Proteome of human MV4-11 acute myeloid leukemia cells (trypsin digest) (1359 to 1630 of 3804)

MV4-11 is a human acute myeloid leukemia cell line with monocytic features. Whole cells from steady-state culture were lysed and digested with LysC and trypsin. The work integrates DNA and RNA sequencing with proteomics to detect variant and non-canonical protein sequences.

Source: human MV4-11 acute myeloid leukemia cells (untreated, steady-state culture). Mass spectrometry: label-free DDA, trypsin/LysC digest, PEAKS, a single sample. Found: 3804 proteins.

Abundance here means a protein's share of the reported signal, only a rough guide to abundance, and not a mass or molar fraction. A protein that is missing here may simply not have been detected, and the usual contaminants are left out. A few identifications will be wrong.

gene_name	protein_id	protein	share (ppm)
M6PR	P20645	Cation-dependent mannose-6-phosphate receptor	64
NCAPG	Q9BPX3	Condensin complex subunit 3	64
NPC2	P61916	NPC intracellular cholesterol transporter 2	64
HDAC1	Q13547	Histone deacetylase 1	64
JPT1	Q9UK76	Jupiter microtubule associated homolog 1	64
GFUS	Q13630	GDP-L-fucose synthase	64
EBNA1BP2	Q99848	Probable rRNA-processing protein EBP2	64
OSGEP	Q9NPF4	tRNA N6-adenosine threonylcarbamoyltransferase	64
SHMT2	P34897	Serine hydroxymethyltransferase, mitochondrial	64
UBE2V1	Q13404	Ubiquitin-conjugating enzyme E2 variant 1	63
RTF1	Q92541	RNA polymerase-associated protein RTF1 homolog	63
LPCAT2	Q7L5N7	Lysophosphatidylcholine acyltransferase 2	63
RNASEH2C	Q8TDP1	Ribonuclease H2 subunit C	63
RPS6KA3	P51812	Ribosomal protein S6 kinase alpha-3	63
NANS	Q9NR45	N-acetylneuraminate-9-phosphate synthase	63
STX12	Q86Y82	Syntaxin-12	63
HMGA1	P17096	High mobility group protein HMG-I/HMG-Y	63
PBK	Q96KB5	Lymphokine-activated killer T-cell-originated protein kinase	63
TIPRL	O75663	TIP41-like protein	63
ABHD14B	Q96IU4	Putative protein-lysine deacylase ABHD14B	63
PPIH	O43447	Peptidyl-prolyl cis-trans isomerase H	63
AGFG1	P52594	Arf-GAP domain and FG repeat-containing protein 1	63
UBAP2	Q5T6F2	Ubiquitin-associated protein 2	63
TMEM205	Q6UW68	Transmembrane protein 205	63
SLC30A1	Q9Y6M5	Proton-coupled zinc antiporter SLC30A1	63
PTPRA	P18433	Receptor-type tyrosine-protein phosphatase alpha	62
FAM162A	Q96A26	Protein FAM162A	62
SCAMP3	O14828	Secretory carrier-associated membrane protein 3	62
CSTF2	P33240	Cleavage stimulation factor subunit 2	62
TERF2IP	Q9NYB0	Telomeric repeat-binding factor 2-interacting protein 1	62
MRPS34	P82930	Small ribosomal subunit protein mS34	62
PELO	Q9BRX2	Protein pelota homolog	62
ARMC6	Q6NXE6	Armadillo repeat-containing protein 6	62
DDX50	Q9BQ39	ATP-dependent RNA helicase DDX50	62
PCK2	Q16822	Phosphoenolpyruvate carboxykinase [GTP], mitochondrial	62
QKI	Q96PU8	KH domain-containing RNA-binding protein QKI	62
RAP1B	P61224	Ras-related protein Rap-1b	62
NEK9	Q8TD19	Serine/threonine-protein kinase Nek9	62
NDUFB9	Q9Y6M9	NADH dehydrogenase [ubiquinone] 1 beta subcomplex subunit 9	61
HSPBP1	Q9NZL4	Hsp70-binding protein 1	61
TPD52L2	O43399	Tumor protein D54	61
TWF2	Q6IBS0	Twinfilin-2	61
STT3B	Q8TCJ2	Dolichyl-diphosphooligosaccharide--protein glycosyltransferase subunit STT3B	61
SNAP29	O95721	Synaptosomal-associated protein 29	61
CTSB	P07858	Cathepsin B	61
HNRNPH2	P55795	Heterogeneous nuclear ribonucleoprotein H2	61
TRMT1	Q9NXH9	tRNA (guanine(26)-N(2))-dimethyltransferase	61
NPM3	O75607	Nucleoplasmin-3	61
PRIM1	P49642	DNA primase small subunit	60
EEF1E1	O43324	Eukaryotic translation elongation factor 1 epsilon-1	60
SEC31A	O94979	Protein transport protein Sec31A	60
MYH10	P35580	Myosin-10	60
AIF1	P55008	Allograft inflammatory factor 1	60
CD99	P14209	CD99 antigen	60
GLA	P06280	Alpha-galactosidase A	60
IDH3G	P51553	Isocitrate dehydrogenase [NAD] subunit gamma, mitochondrial	60
CTR9	Q6PD62	RNA polymerase-associated protein CTR9 homolog	60
NCF1	P14598	Neutrophil cytosol factor 1	60
PCCA	P05165	Propionyl-CoA carboxylase alpha chain, mitochondrial	60
GSS	P48637	Glutathione synthetase	60
SOAT1	P35610	Sterol O-acyltransferase 1	60
ACOT13	Q9NPJ3	Acyl-coenzyme A thioesterase 13	60
OXCT1	P55809	Succinyl-CoA:3-ketoacid coenzyme A transferase 1, mitochondrial	59
YTHDF2	Q9Y5A9	YTH domain-containing family protein 2	59
NOP10	Q9NPE3	H/ACA ribonucleoprotein complex subunit 3	59
AQR	O60306	RNA helicase aquarius	59
PABPC4	Q13310	Polyadenylate-binding protein 4	59
LARP1	Q6PKG0	La-related protein 1	59
MAD2L1	Q13257	Mitotic spindle assembly checkpoint protein MAD2A	59
RAB5B	P61020	Ras-related protein Rab-5B	59
INIP	Q9NRY2	SOSS complex subunit C	59
GATAD2B	Q8WXI9	Transcriptional repressor p66-beta	59
DAG1	Q14118	Dystroglycan 1	59
GLRX	P35754	Glutaredoxin-1	59
RNGTT	O60942	mRNA-capping enzyme	59
GMIP	Q9P107	GEM-interacting protein	59
SEC23A	Q15436	Protein transport protein Sec23A	59
CBR1	P16152	Carbonyl reductase [NADPH] 1	59
ITGB7	P26010	Integrin beta-7	58
ACTN1	P12814	Alpha-actinin-1	58
MRTO4	Q9UKD2	mRNA turnover protein 4 homolog	58
NT5DC1	Q5TFE4	5'-nucleotidase domain-containing protein 1	58
PRKCD	Q05655	Protein kinase C delta type	58
ACO1	P21399	Cytoplasmic aconitate hydratase	58
NRGN	Q92686	Neurogranin	58
IQGAP2	Q13576	Ras GTPase-activating-like protein IQGAP2	58
ALDH4A1	P30038	Delta-1-pyrroline-5-carboxylate dehydrogenase, mitochondrial	58
TUBG1	P23258	Tubulin gamma-1 chain	58
NSMCE3	Q96MG7	Non-structural maintenance of chromosomes element 3 homolog	57
ATP2A3	Q93084	Sarcoplasmic/endoplasmic reticulum calcium ATPase 3	57
RASGRP2	Q7LDG7	RAS guanyl-releasing protein 2	57
ARPC4	P59998	Actin-related protein 2/3 complex subunit 4	57
METAP1	P53582	Methionine aminopeptidase 1	57
MLEC	Q14165	Malectin	57
TMEM33	P57088	Transmembrane protein 33	57
CTSG	P08311	Cathepsin G	57
MRPL14	Q6P1L8	Large ribosomal subunit protein uL14m	57
NUP88	Q99567	Nuclear pore complex protein Nup88	57
MRE11	P49959	Double-strand break repair protein MRE11	57
TXNDC17	Q9BRA2	Thioredoxin domain-containing protein 17	57
TAPBP	O15533	Tapasin	57
SEC13	P55735	Protein SEC13 homolog	56
CTSA	P10619	Lysosomal protective protein	56
GLRX5	Q86SX6	Glutaredoxin-related protein 5, mitochondrial	56
STX7	O15400	Syntaxin-7	56
NDUFA12	Q9UI09	NADH dehydrogenase [ubiquinone] 1 alpha subcomplex subunit 12	56
PDIA5	Q14554	Protein disulfide-isomerase A5	56
PPCS	Q9HAB8	Phosphopantothenate--cysteine ligase	56
PPP4R3A	Q6IN85	Serine/threonine-protein phosphatase 4 regulatory subunit 3A	56
MRPL13	Q9BYD1	Large ribosomal subunit protein uL13m	56
DPF2	Q92785	Zinc finger protein ubi-d4	55
SZRD1	Q7Z422	SUZ RNA-binding domain-containing	55
DNAJC3	Q13217	DnaJ homolog subfamily C member 3	55
HK1	P19367	Hexokinase-1	55
COPS5	Q92905	COP9 signalosome complex subunit 5	55
TARS2	Q9BW92	Threonine--tRNA ligase, mitochondrial	55
PMVK	Q15126	Phosphomevalonate kinase	55
DAP3	P51398	Small ribosomal subunit protein mS29	55
DPM1	O60762	Dolichol-phosphate mannosyltransferase subunit 1	55
SERPINB6	P35237	Serpin B6	55
CD53	P19397	Leukocyte surface antigen CD53	55
ROCK1	Q13464	Rho-associated protein kinase 1	54
CD4	P01730	T-cell surface glycoprotein CD4	54
NKRF	O15226	NF-kappa-B-repressing factor	54
ZNF598	Q86UK7	E3 ubiquitin-protein ligase ZNF598	54
SPCS2	Q15005	Signal peptidase complex subunit 2	54
CASP3	P42574	Caspase-3	54
ALDH1B1	P30837	Aldehyde dehydrogenase X, mitochondrial	54
GYS1	P13807	Glycogen [starch] synthase, muscle	54
MRPL40	Q9NQ50	Large ribosomal subunit protein mL40	54
COPE	O14579	Coatomer subunit epsilon	54
RAB2A	P61019	Ras-related protein Rab-2A	54
XRCC1	P18887	DNA repair protein XRCC1	54
ANXA7	P20073	Annexin A7	54
SATB2	Q9UPW6	DNA-binding protein SATB2	54
NUP35	Q8NFH5	Nucleoporin NUP35	54
ZFP91	Q96JP5	E3 ubiquitin-protein ligase ZFP91	54
VPS4B	O75351	Vacuolar protein sorting-associated protein 4B	54
MRPS9	P82933	Small ribosomal subunit protein uS9m	54
NDUFS8	O00217	NADH dehydrogenase [ubiquinone] iron-sulfur protein 8, mitochondrial	53
SEPTIN6	Q14141	Septin-6	53
ARCN1	P48444	Coatomer subunit delta	53
WDR18	Q9BV38	WD repeat-containing protein 18	53
MT1H	P80294	Metallothionein-1H	53
ELF1	P32519	ETS-related transcription factor Elf-1	53
DPP7	Q9UHL4	Dipeptidyl peptidase 2	53
GRSF1	Q12849	G-rich sequence factor 1	53
EXOSC4	Q9NPD3	Exosome complex component RRP41	52
PNPO	Q9NVS9	Pyridoxine-5'-phosphate oxidase	52
PRPSAP2	O60256	Phosphoribosyl pyrophosphate synthase-associated protein 2	52
GNA13	Q14344	Guanine nucleotide-binding protein subunit alpha-13	52
FIS1	Q9Y3D6	Mitochondrial fission 1 protein	52
ARL6IP1	Q15041	ADP-ribosylation factor-like protein 6-interacting protein 1	52
PURA	Q00577	Transcriptional activator protein Pur-alpha	52
LEMD3	Q9Y2U8	Inner nuclear membrane protein Man1	52
DPM3	Q9P2X0	Dolichol-phosphate mannosyltransferase subunit 3	52
HM13	Q8TCT9	Signal peptide peptidase	52
PPP1R7	Q15435	Protein phosphatase 1 regulatory subunit 7	52
POLR1E	Q9GZS1	DNA-directed RNA polymerase I subunit RPA49	52
MECP2	P51608	Methyl-CpG-binding protein 2	52
NCLN	Q969V3	BOS complex subunit NCLN	51
UMPS	P11172	Uridine 5'-monophosphate synthase	51
PFDN6	O15212	Prefoldin subunit 6	51
MRPS23	Q9Y3D9	Small ribosomal subunit protein mS23	51
WDR76	Q9H967	WD repeat-containing protein 76	51
HEXB	P07686	Beta-hexosaminidase subunit beta	51
AATF	Q9NY61	Protein AATF	51
SAAL1	Q96ER3	Protein SAAL1	51
GTPBP1	O00178	GTP-binding protein 1	51
ALDH6A1	Q02252	Methylmalonate-semialdehyde/malonate-semialdehyde dehydrogenase [acylating], mitochondrial	51
DIP2B	Q9P265	Disco-interacting protein 2 homolog B	51
RNF20	Q5VTR2	E3 ubiquitin-protein ligase BRE1A	51
ARFGAP2	Q8N6H7	ADP-ribosylation factor GTPase-activating protein 2	51
ARSB	P15848	Arylsulfatase B	51
NDUFA9	Q16795	NADH dehydrogenase [ubiquinone] 1 alpha subcomplex subunit 9, mitochondrial	51
BAG6	P46379	Large proline-rich protein BAG6	51
POP4	O95707	Ribonuclease P protein subunit p29	51
ATP6V1H	Q9UI12	V-type proton ATPase subunit H	51
MRPL19	P49406	Large ribosomal subunit protein bL19m	50
SCO1	O75880	Protein SCO1 homolog, mitochondrial	50
DLD	P09622	Dihydrolipoyl dehydrogenase, mitochondrial	50
FLOT1	O75955	Flotillin-1	50
FTSJ3	Q8IY81	pre-rRNA 2'-O-ribose RNA methyltransferase FTSJ3	50
NOSIP	Q9Y314	Nitric oxide synthase-interacting protein	50
PYGB	P11216	Glycogen phosphorylase, brain form	50
MRPS5	P82675	Small ribosomal subunit protein uS5m	50
TAF15	Q92804	TATA-binding protein-associated factor 2N	50
ITPA	Q9BY32	Inosine triphosphate pyrophosphatase	50
MRPL32	Q9BYC8	Large ribosomal subunit protein bL32m	50
FDXR	P22570	NADPH:adrenodoxin oxidoreductase, mitochondrial	50
ERO1A	Q96HE7	ERO1-like protein alpha	50
TMED2	Q15363	Transmembrane emp24 domain-containing protein 2	50
POLE3	Q9NRF9	DNA polymerase epsilon subunit 3	49
PPP1R14B	Q96C90	Protein phosphatase 1 regulatory subunit 14B	49
CHEK1	O14757	Serine/threonine-protein kinase Chk1	49
CHCHD4	Q8N4Q1	Mitochondrial intermembrane space import and assembly protein 40	49
AHCTF1	Q8WYP5	Protein ELYS	49
HNMT	P50135	Histamine N-methyltransferase	49
CD37	P11049	Leukocyte antigen CD37	49
NOP14	P78316	Nucleolar protein 14	49
GBF1	Q92538	Golgi-specific brefeldin A-resistance guanine nucleotide exchange factor 1	49
ADAM10	O14672	Disintegrin and metalloproteinase domain-containing protein 10	48
ALG3	Q92685	Dol-P-Man:Man(5)GlcNAc(2)-PP-Dol alpha-1,3-mannosyltransferase	48
FAR1	Q8WVX9	Fatty acyl-CoA reductase 1	48
UNC45A	Q9H3U1	Protein unc-45 homolog A	48
NDUFA13	Q9P0J0	NADH dehydrogenase [ubiquinone] 1 alpha subcomplex subunit 13	48
PUS7	Q96PZ0	Pseudouridylate synthase 7 homolog	48
AKAP1	Q92667	A-kinase anchor protein 1, mitochondrial	48
CTDP1	Q9Y5B0	RNA polymerase II subunit A C-terminal domain phosphatase	48
RPS4Y1	P22090	Small ribosomal subunit protein eS4, Y isoform 1	48
CUL4B	Q13620	Cullin-4B	48
NCF4	Q15080	Neutrophil cytosol factor 4	48
EXOSC2	Q13868	Exosome complex component RRP4	47
PSD4	Q8NDX1	PH and SEC7 domain-containing protein 4	47
IRF8	Q02556	Interferon regulatory factor 8	47
RFC5	P40937	Replication factor C subunit 5	47
GTF2E1	P29083	General transcription factor IIE subunit 1	47
CLPB	Q9H078	Mitochondrial disaggregase	47
ADI1	Q9BV57	Acireductone dioxygenase	47
NBN	O60934	Nibrin	47
DDT	P30046	D-dopachrome decarboxylase	47
TUBGCP2	Q9BSJ2	Gamma-tubulin complex component 2	47
ZNF185	O15231	Zinc finger protein 185	46
PARN	O95453	Poly(A)-specific ribonuclease PARN	46
PAXX	Q9BUH6	Protein PAXX	46
RABEP2	Q9H5N1	Rab GTPase-binding effector protein 2	46
MRPL22	Q9NWU5	Large ribosomal subunit protein uL22m	46
CYP51A1	Q16850	Lanosterol 14-alpha demethylase	46
PIK3R4	Q99570	Phosphoinositide 3-kinase regulatory subunit 4	46
COX7C	P15954	Cytochrome c oxidase subunit 7C, mitochondrial	46
ACAA1	P09110	3-ketoacyl-CoA thiolase, peroxisomal	46
BTF3L4	Q96K17	Transcription factor BTF3 homolog 4	46
PDXP	Q96GD0	Chronophin	46
NDUFA6	P56556	NADH dehydrogenase [ubiquinone] 1 alpha subcomplex subunit 6	46
PSMB10	P40306	Proteasome subunit beta type-10	46
CSTF2T	Q9H0L4	Cleavage stimulation factor subunit 2 tau variant	46
CD99L2	Q8TCZ2	CD99 antigen-like protein 2	45
PPP2R5D	Q14738	Serine/threonine-protein phosphatase 2A 56 kDa regulatory subunit delta isoform	45
MPDU1	O75352	Mannose-P-dolichol utilization defect 1 protein	45
SUGP2	Q8IX01	SURP and G-patch domain-containing protein 2	45
CISD2	Q8N5K1	CDGSH iron-sulfur domain-containing protein 2	45
EPS15	P42566	Epidermal growth factor receptor substrate 15	45
FANCI	Q9NVI1	Fanconi anemia group I protein	45
SMS	P52788	Spermine synthase	45
PRPF3	O43395	U4/U6 small nuclear ribonucleoprotein Prp3	45
MSH3	P20585	DNA mismatch repair protein Msh3	45
PEX19	P40855	Peroxisomal biogenesis factor 19	45
ATM	Q13315	Serine-protein kinase ATM	45
WDR43	Q15061	WD repeat-containing protein 43	44
NUP54	Q7Z3B4	Nucleoporin p54	44
TUBB6	Q9BUF5	Tubulin beta-6 chain	44
DUSP3	P51452	Dual specificity protein phosphatase 3	44
SREK1	Q8WXA9	Splicing regulatory glutamine/lysine-rich protein 1	44
CTSS	P25774	Cathepsin S	44
ZMPSTE24	O75844	CAAX prenyl protease 1 homolog	44
IDH3B	O43837	Isocitrate dehydrogenase [NAD] subunit beta, mitochondrial	44
NPTN	Q9Y639	Neuroplastin	44
EIF4A2	Q14240	Eukaryotic initiation factor 4A-II	43
ARID1A	O14497	AT-rich interactive domain-containing protein 1A	43
SURF6	O75683	Surfeit locus protein 6	43
MLH1	P40692	DNA mismatch repair protein Mlh1	43
COPS8	Q99627	COP9 signalosome complex subunit 8	43
TSNAX	Q99598	Translin-associated protein X	43
GTPBP4	Q9BZE4	GTP-binding protein 4	43
PMM2	O15305	Phosphomannomutase 2	43
ACP1	P24666	Low molecular weight phosphotyrosine protein phosphatase	43
RABGGTA	Q92696	Geranylgeranyl transferase type-2 subunit alpha	43
ANXA4	P09525	Annexin A4	43
GGA2	Q9UJY4	ADP-ribosylation factor-binding protein GGA2	43
DPP9	Q86TI2	Dipeptidyl peptidase 9	43
C9orf78	Q9NZ63	Splicing factor C9orf78	43
SF3B6	Q9Y3B4	Splicing factor 3B subunit 6	43